Homo sapiens TBC1D23, TBC1 domain family member 23 (entries 1 to 263 of 527)

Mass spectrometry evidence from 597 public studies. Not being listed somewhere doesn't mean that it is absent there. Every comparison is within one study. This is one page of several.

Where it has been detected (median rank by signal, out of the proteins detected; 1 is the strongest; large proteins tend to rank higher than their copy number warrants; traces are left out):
naive pluripotent stem cells; no. 650 of 4300 (1 study)
blood serum; no. 520 of 1300 (1 study)
HFFF2 cells (Homo sapiens with Human betaherpesvirus 5); no. 1200 of 6800 (1 study)
right atrial appendage; no. 1000 of 3900 (1 study)
dental pulp stem cells; no. 1100 of 4400 (1 study)
HFFF2 cells; no. 1400 of 6700 (1 study)
trophectoderm-like cells; no. 1700 of 8600 (1 study)
organotypic epidermis; no. 1600 of 6700 (1 study)
MRC-5 cells (Homo sapiens with Simian adenovirus Y25 with Severe acute respiratory syndrome coronavirus 2); no. 1500 of 5900 (1 study)
blood platelets; no. 1200 of 3700 (2 studies, 960 to 1400)
MelJuSo cells; no. 1600 of 6700 (1 study)
bone marrow mesenchymal progenitor cells; no. 1200 of 3500 (1 study)
mammary epithelial and breast cancer cell lines; no. 1300 of 4300 (1 study)
D283 Med cells; no. 2000 of 9600 (1 study)
ES-2 cells; no. 1500 of 4800 (1 study)
intestinal epithelial cell monolayers; no. 1600 of 5500 (1 study)
urothelial cells (Homo sapiens with BK polyomavirus); no. 2000 of 7500 (1 study)
hTERT RPE-1 cells; no. 2000 of 7100 (3 studies, 1900 to 3100)
urothelial cells; no. 2000 of 7500 (1 study)
placenta barrier model; no. 2000 of 7000 (1 study)
patient-derived tumoroids; no. 2000 of 6600 (1 study)
fibroblasts (Homo sapiens with Human betaherpesvirus 5); no. 2000 of 6900 (1 study)
liver sinusoidal endothelial cells; no. 2000 of 6800 (1 study)
pluripotent stem cells; no. 1900 of 5600 (1 study)
SCaBER cells; no. 1800 of 5400 (1 study)
dermal fibroblasts; no. 1900 of 5800 (5 studies, 1800 to 4000)
U-87 MG cells; no. 2200 of 7900 (2 studies, 1900 to 2500)
bone marrow reticulocytes; no. 1000 of 1700 (1 study)
SGBS preadipocytes; no. 1300 of 2600 (1 study)
testis; no. 2000 of 5700 (1 study)
cervical squamous cell carcinoma cells; no. 2100 of 6300 (1 study)
MCF7 and T47D cells; no. 2200 of 7400 (1 study)
meibomian gland carcinoma cells; no. 1600 of 3800 (1 study)
T47D cells; no. 2000 of 5900 (3 studies, 1900 to 3500)
BJ fibroblasts; no. 1300 of 2500 (1 study)
osteoblasts; no. 2200 of 7100 (1 study)
induced hepatocytes; no. 2000 of 5900 (1 study)
MDA-MB-231-LM2 cells; no. 2000 of 5600 (1 study)
renal proximal tubular epithelial cells; no. 2300 of 7500 (1 study)
AML cells; no. 2100 of 6200 (2 studies, 1600 to 2500)
K029A cells; no. 2200 of 6600 (1 study)
renal proximal tubular epithelial cells (Homo sapiens with BK polyomavirus); no. 2300 of 7500 (1 study)
EBC-1 cells; no. 2300 of 7100 (1 study)
1BR3-hTERT cells; no. 2300 of 7400 (1 study)
GAMG cells; no. 2300 of 7000 (2 studies, 1900 to 2600)
MRC-5 cells; no. 1900 of 4700 (2 studies, 1400 to 2300)
PC-3 cells; no. 2300 of 6900 (7 studies, 1300 to 3100)
A-498 cells; no. 2400 of 7400 (1 study)
BLM cells; no. 2400 of 7700 (1 study)
low-grade serous ovarian cancer cells; no. 1600 of 3400 (1 study)
HFFF-TERT fibroblasts (Homo sapiens with Human betaherpesvirus 5); no. 2300 of 7000 (2 studies, 1600 to 3000)
THP-1 macrophages (Homo sapiens with Vaccinia virus); no. 2400 of 7200 (1 study)
AC16 cells; no. 2200 of 6500 (2 studies, 1500 to 3000)
mesenchymal stem cells; no. 2200 of 6300 (3 studies, 1600 to 2700)
LM2 cells; no. 2400 of 7400 (1 study)
cholangiocytes; no. 2400 of 7500 (1 study)
MAST109 cells; no. 2600 of 8700 (1 study)
SNU-387 cells; no. 2200 of 6300 (2 studies, 1100 to 3400)
MFM223 and MDA-MB-231 cells; no. 2400 of 6900 (1 study)
NALM-6 cells; no. 2600 of 8100 (1 study)
HFFF-TERT fibroblasts (Homo sapiens with Vaccinia virus); no. 2400 of 6900 (2 studies, 1800 to 2900)
fibroblasts (Homo sapiens with Murine respirovirus); no. 2500 of 7300 (1 study)
HFFF-TERT fibroblasts; no. 2400 of 6900 (2 studies, 1900 to 2900)
intestinal organoid monolayers (Homo sapiens with microbial community); no. 2300 of 6300 (1 study)
1321N1 cells; no. 3000 of 11000 (1 study)
BT-549 cells; no. 2500 of 7200 (2 studies, 1600 to 3400)
prostate tumor orthograft (Homo sapiens with Mus musculus); no. 1600 of 3100 (1 study)
A431/CCKBR cells; no. 1700 of 3500 (1 study)
bronchoalveolar lavage fluid; no. 2000 of 4600 (1 study)
melanoma; no. 2500 of 7400 (2 studies, 2000 to 3000)
pancreatic stellate cells; no. 1900 of 4200 (1 study)
SW1990 cells; no. 2500 of 7000 (1 study)
Mast97 cells; no. 2800 of 8700 (1 study)
LX-2 cells; no. 2600 of 7300 (2 studies, 1600 to 3500)
ARPE-19 cells; no. 2400 of 6600 (2 studies, 2100 to 2800)
U2OS cells; no. 2500 of 6700 (12 studies, middle half 2200 to 2800)
kidney; no. 2400 of 6400 (1 study)
Panc 10.05 cells; no. 2300 of 5500 (1 study)
iPSC-derived astrocytes (Homo sapiens with JC polyomavirus); no. 2700 of 7600 (1 study)
pancreatic islets; no. 2100 of 4700 (3 studies, 2100 to 3000)
jejunal enterocytes; no. 2500 of 6200 (1 study)
BT-20 cells; no. 2800 of 8100 (1 study)
granulosa cells; no. 2100 of 4600 (3 studies, 1200 to 2400)
white matter; no. 2600 of 6900 (1 study)
DAOY cells; no. 2400 of 5900 (2 studies, 1900 to 2900)
A549-hACE2 cells; no. 2600 of 6700 (1 study)
peripheral blood mononuclear cells; no. 2500 of 6300 (3 studies, 2400 to 3900)
glioma stem cells; no. 3000 of 8500 (2 studies, 2200 to 3700)
KCNR cells; no. 3000 of 8700 (1 study)
imBMEP-A cells; no. 1900 of 3500 (1 study)
blastocyst; no. 2400 of 5800 (1 study)
A549-hACE2 cells (Homo sapiens with Severe acute respiratory syndrome coronavirus 2); no. 2600 of 6700 (1 study)
platelets; no. 1900 of 3500 (5 studies, 1100 to 2300)
NB1 cells; no. 3000 of 8300 (2 studies, 2900 to 3000)
A431 cells; no. 2900 of 7900 (3 studies, 2900 to 3500)
AsPC-1 cells; no. 2700 of 6700 (1 study)
skin fibroblasts; no. 2100 of 4300 (8 studies, middle half 1600 to 2400)
HFF-1 cells (Homo sapiens with Human betaherpesvirus 5); no. 2300 of 5100 (1 study)
SK-MEL-28 cells; no. 3400 of 11000 (1 study)
T24 cells; no. 2900 of 7700 (2 studies, 2700 to 3100)
U251 cells; no. 2400 of 5400 (3 studies, 1700 to 3000)
head and neck squamous cell carcinoma tumor; no. 3200 of 9200 (1 study)
bronchial epithelial cells (Homo sapiens with Severe acute respiratory syndrome-related coronavirus); no. 2400 of 5400 (1 study)
bronchial epithelial cells; no. 2400 of 5500 (1 study)
colorectal tumor; no. 3000 of 8000 (2 studies, 2800 to 3100)
HFF-1 cells; no. 2800 of 7200 (2 studies, 2100 to 3500)
Tig120 fibroblasts; no. 2000 of 3500 (1 study)
RPE1 cells; no. 2400 of 5100 (2 studies, 2000 to 2700)
exocrine pancreas; no. 2500 of 5800 (2 studies, 2500 to 2600)
CaOV3 cells; no. 2400 of 5000 (1 study)
kidney tubular epithelial cells; no. 3200 of 9200 (1 study)
iPSC-derived macrophages; no. 2900 of 7200 (2 studies, 2700 to 3000)
A549-ACE2 cells (Homo sapiens with Severe acute respiratory syndrome coronavirus 2); no. 2500 of 5500 (2 studies, 2100 to 2900)
H1299 cells; no. 2900 of 7500 (2 studies, 2700 to 3200)
hematopoietic stem cells; no. 2000 of 3500 (1 study)
bone marrow mesenchymal stem cells; no. 2500 of 5500 (2 studies)
EA.hy926 cells; no. 3000 of 7900 (2 studies)
bronchial epithelial cells (Homo sapiens with Severe acute respiratory syndrome coronavirus 2); no. 2500 of 5400 (1 study)
2-cell embryo; no. 2700 of 6100 (1 study)
HaCaT cells; no. 3200 of 8400 (3 studies, 2700 to 3700)
A549-ACE2 cells; no. 2500 of 5300 (2 studies, 2200 to 2900)
LPS141 cells; no. 2800 of 6600 (1 study)
enteroids; no. 2800 of 6300 (1 study)
BT-474 cells; no. 2700 of 6100 (3 studies, 2200 to 4200)
NCI-H1975 cells; no. 3100 of 7900 (1 study)
A2780 cells; no. 3000 of 7300 (3 studies, 2800 to 5400)
LS1034 cells; no. 3100 of 7900 (1 study)
HaCaT cells (Homo sapiens with Human alphaherpesvirus 1); no. 2700 of 5800 (1 study)
Hs 578T cells; no. 2700 of 5600 (2 studies, 2400 to 3000)
fibroblasts; no. 2900 of 6800 (5 studies, 1600 to 3000)
MDA-MB-231 cells; no. 2800 of 6200 (17 studies, middle half 2600 to 3200)
bone marrow mesenchymal stromal cells; no. 2700 of 5800 (1 study)
limbal epithelial stem cells; no. 2300 of 4100 (1 study)
IMR-90 cells; no. 3100 of 7500 (1 study)
cancer-associated fibroblasts; no. 3000 of 6700 (2 studies, 2600 to 3300)
iPSC-derived endothelial cells; no. 3000 of 6700 (1 study)
SW1463 cells; no. 3400 of 8600 (1 study)
2102Ep cells; no. 2000 of 3200 (1 study)
lung; no. 3400 of 8800 (3 studies, 3300 to 4300)
Caco-2 cells (Homo sapiens with Severe acute respiratory syndrome coronavirus 2); no. 2900 of 6300 (2 studies, 1900 to 3800)
temporal cortex; no. 2500 of 4800 (2 studies, 2400 to 2700)
cultured cancer cells; no. 3300 of 8300 (1 study)
NCI-H929 cells; no. 3400 of 8500 (1 study)
sperm; no. 3000 of 6800 (2 studies, 2700 to 3300)
bone marrow stromal stem cells; no. 2200 of 3700 (1 study)
SK-MEL-147 cells; no. 3300 of 8000 (1 study)
BJ-5ta cells; no. 2900 of 6400 (1 study)
HepG2 cells; no. 3200 of 7400 (14 studies, middle half 2800 to 4000)
ML-2 cells; no. 2800 of 5800 (1 study)
adipose-derived stem cells; no. 2000 of 3100 (1 study)
giant cell tumor of bone cells; no. 3100 of 7000 (1 study)
VL-17A cells; no. 2900 of 6100 (1 study)
HFFF-TERT fibroblasts (Homo sapiens with human cytomegalovirus); no. 2800 of 5800 (1 study)
KGN cells; no. 2400 of 4100 (3 studies, 1700 to 3300)
MOLM-13 cells; no. 3200 of 7600 (2 studies, 3200 to 3300)
H441 cells; no. 3300 of 7700 (2 studies, 2900 to 3600)
esophagus; no. 2300 of 3900 (2 studies, 1000 to 3600)
luminal progenitor cells; no. 2800 of 5800 (1 study)
Ishikawa cells; no. 3100 of 6800 (1 study)
colon goblet cells; no. 3100 of 6800 (1 study)
prostate cancer organoids; no. 3200 of 7100 (1 study)
iPSC-derived astrocytes; no. 3100 of 6800 (4 studies, 2600 to 4100)
osteosarcoma cells; no. 3200 of 7100 (1 study)
mesangial cells; no. 3100 of 6800 (1 study)
DKFZ-BT66 cells; no. 2900 of 5700 (1 study)
WM239A cells; no. 3200 of 7200 (1 study)
PSN1 cells; no. 3600 of 8900 (1 study)
A375 cells; no. 3200 of 7100 (6 studies, 2900 to 3800)
HCCLM3 cells; no. 2900 of 5800 (1 study)
Huh7 xenograft tumor (Homo sapiens with Mus musculus); no. 2600 of 4400 (1 study)
embryonic stem cells; no. 3500 of 8100 (4 studies, 3100 to 4000)
induced pluripotent stem cells; no. 3400 of 7900 (11 studies, middle half 2800 to 4500)
A549 cells (Homo sapiens with Influenza A virus); no. 3600 of 8600 (3 studies, 3000 to 5300)
OKF6/TERT1 cells; no. 2500 of 4100 (1 study)
HT-29 cells; no. 3700 of 9400 (2 studies, 3100 to 4300)
retinal pigment epithelium; no. 3300 of 7100 (1 study)
skin organoid epidermis; no. 3300 of 7100 (1 study)
myoblasts; no. 2300 of 3400 (1 study)
RERF-LC-KJ cells; no. 2200 of 3300 (1 study)
THP-1 macrophages; no. 2900 of 5600 (3 studies, 2100 to 3600)
MM6 cells; no. 3000 of 5900 (1 study)
RC-K8 cells; no. 3400 of 7800 (1 study)
MCF-7 cells; no. 3200 of 6700 (16 studies, middle half 2300 to 3400)
Merkel cell carcinoma xenograft tumor (Homo sapiens with Mus musculus); no. 4000 of 11000 (1 study)
SK-N-SH cells (Homo sapiens with Severe acute respiratory syndrome coronavirus 2); no. 2700 of 4600 (1 study)
MNT-1 cells; no. 3000 of 5800 (2 studies, 2100 to 3800)
SH-SY5Y cells; no. 3600 of 8400 (9 studies, middle half 2800 to 4500)
JJN-3 cells; no. 3600 of 8400 (1 study)
monocyte-derived macrophages; no. 3000 of 5800 (4 studies, 2800 to 3100)
H460 cells; no. 3200 of 6500 (1 study)
iPSC-derived microglia; no. 3200 of 6700 (2 studies, 2500 to 3900)
pancreatic tumor; no. 3600 of 8200 (2 studies, 3400 to 3700)
Calu-3 cells (Homo sapiens with Severe acute respiratory syndrome coronavirus 2); no. 3400 of 7400 (4 studies, 2200 to 4400)
cerebral cortex; no. 3000 of 5600 (1 study)
SK-BR-3 cells; no. 3000 of 5700 (2 studies, 2400 to 3600)
lentoid bodies; no. 3700 of 8700 (1 study)
Mono-Mac-6 cells; no. 3100 of 6000 (1 study)
Kasumi-1 cells; no. 2800 of 5000 (2 studies, 2500 to 3100)
Flp-In T-REx 293 cells; no. 3600 of 8300 (1 study)
glioblastoma cells; no. 3400 of 7200 (3 studies, 3300 to 3400)
Flp-In 293 cells; no. 3500 of 7700 (1 study)
MD55A3 cells; no. 3500 of 7700 (1 study)
SW620 cells; no. 3300 of 6800 (3 studies, 2200 to 3900)
adrenal gland; no. 3300 of 6900 (2 studies, 2900 to 3800)
fibroblasts (Homo sapiens with human cytomegalovirus); no. 3200 of 6600 (1 study)
induced neurons; no. 3500 of 7600 (3 studies, 2900 to 4300)
HPAC cells; no. 3100 of 6100 (1 study)
OCI-AML3 cells; no. 2900 of 5200 (2 studies, 2800 to 3000)
QBI-293 cells; no. 3400 of 7000 (1 study)
A673 cells; no. 3100 of 5900 (2 studies, 2900 to 3300)
K562 cells; no. 3200 of 6200 (19 studies, middle half 2200 to 3600)
prefrontal cortex; no. 3700 of 8500 (1 study)
intermediate monocytes; no. 2600 of 4100 (1 study)
A549 cells; no. 3400 of 7100 (18 studies, middle half 3100 to 3900)
bone marrow plasma cells; no. 3100 of 5900 (1 study)
keratinocytes; no. 2600 of 4100 (4 studies, 1700 to 3200)
neuroblastoma cells; no. 2500 of 3800 (1 study)
valve interstitial cells; no. 3600 of 7600 (1 study)
iPSC-derived cardiomyocytes; no. 3300 of 6500 (3 studies, 1200 to 4800)
HT-1080 cells; no. 3800 of 8500 (2 studies, 3100 to 4500)
pancreatic duct-like organoids; no. 2900 of 5000 (2 studies, 2500 to 3300)
coronary artery endothelial cells; no. 2800 of 4800 (2 studies, 2600 to 3100)
NCI-H1568 cells; no. 3500 of 7200 (1 study)
microglia; no. 3500 of 7200 (1 study)
monocyte-derived mature dendritic cells (Homo sapiens with Human alphaherpesvirus 2); no. 2600 of 3900 (1 study)
CHME3 cells; no. 2600 of 3800 (1 study)
colorectal cancer organoids; no. 3300 of 6300 (2 studies, 3200 to 3400)
differentiated neural progenitor cells; no. 3200 of 5900 (1 study)
HEL92.1.7 cells; no. 3200 of 5800 (1 study)
HUVEC; no. 3400 of 6500 (5 studies, 2500 to 4700)
HMC3 cells; no. 3800 of 8100 (2 studies, 2900 to 4600)
skin tumor; no. 3400 of 6500 (1 study)
memory T cells; no. 3100 of 5500 (1 study)
MM.1S cells; no. 3300 of 6400 (6 studies, 2600 to 4200)
AC16 cells (Homo sapiens with Severe acute respiratory syndrome coronavirus 2); no. 2800 of 4400 (1 study)
monocyte-derived mature dendritic cells (Homo sapiens with Human alphaherpesvirus 1); no. 2600 of 3900 (1 study)
iPSC-derived retinal pigment epithelium; no. 3700 of 7600 (1 study)
HAP1 cells; no. 3600 of 7100 (9 studies, middle half 3400 to 3700)
Panc-1 cells; no. 3400 of 6600 (5 studies, 2400 to 3700)
LNCaP cells; no. 3400 of 6400 (4 studies, 2200 to 4600)
451Lu cells; no. 2700 of 4000 (1 study)
SK-MEL-2 cells; no. 3400 of 6600 (1 study)
mature monocyte-derived dendritic cells (Homo sapiens with human herpesvirus 2); no. 2600 of 3800 (1 study)
ovarian clear cell carcinoma cells; no. 3300 of 6100 (1 study)
iPSC-derived neuronal cells; no. 3700 of 7600 (1 study)
DLD-1 cells; no. 4100 of 9300 (2 studies, 3900 to 4400)
SUM159PT cells; no. 3400 of 6400 (2 studies, 2700 to 4200)
OECM-1 cells; no. 3500 of 6700 (1 study)
MCF10A cells; no. 3700 of 7300 (4 studies, 2600 to 4100)
EOL-1 cells; no. 3300 of 5900 (1 study)
SNU-423 cells; no. 3500 of 6600 (1 study)
U-937 cells; no. 3300 of 5800 (3 studies, 2900 to 3300)
UT-7 cells; no. 3300 of 5900 (1 study)
hepatic stellate cells; no. 3400 of 6400 (1 study)
T-REx-293 cells; no. 4100 of 8900 (1 study)
lung adenocarcinoma cells; no. 3600 of 7100 (2 studies, 3500 to 3800)
colon; no. 3200 of 5600 (2 studies, 2900 to 3500)
neutrophils; no. 3000 of 5000 (1 study)
MIA PaCa-2 cells; no. 3500 of 6500 (6 studies, 3000 to 4200)
MEL202 R625G-DEG cells; no. 3800 of 7900 (1 study)
pericytes; no. 3500 of 6500 (1 study)
Huh7 cells; no. 3800 of 7900 (6 studies, 3200 to 5400)
iPSC-derived midbrain dopaminergic neurons; no. 3600 of 6800 (2 studies, 3100 to 4000)